Glucoheptonic acid

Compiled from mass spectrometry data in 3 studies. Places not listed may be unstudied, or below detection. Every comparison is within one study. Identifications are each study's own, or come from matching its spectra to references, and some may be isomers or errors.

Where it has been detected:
* cultured cells (Cryptococcus neoformans)	1 study
* brain (Mesocricetus auratus)	1 study
* liver (Mus musculus)	1 study
* thymus (Mus musculus)	1 study